VIT_08s0007g01630, Tubulin beta chain in Vitis vinifera

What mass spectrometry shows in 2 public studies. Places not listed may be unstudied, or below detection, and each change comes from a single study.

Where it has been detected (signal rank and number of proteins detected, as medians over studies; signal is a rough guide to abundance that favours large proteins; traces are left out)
• berry mesocarp | rank 280 of 1400 (1 study)
• young leaf (Vitis vinifera with Grapevine red blotch virus) | rank 390 of 2400 (1 study)
• young leaf | rank 420 of 2400 (1 study)
• leaf (Vitis vinifera with Grapevine red blotch virus) | rank 810 of 3000 (1 study)
• leaf | rank 890 of 2900 (1 study)
• leaf petiole | rank 1200 of 3900 (1 study)
• leaf petiole (Vitis vinifera with Grapevine red blotch virus) | rank 1400 of 4000 (1 study)

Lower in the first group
• berry mesocarp of Niagara Rosada grapevine; veraison vs pre-veraison: 1.6-fold (n=3)
• berry mesocarp of Niagara Rosada grapevine; post-veraison vs pre-veraison: 2.2-fold (n=3)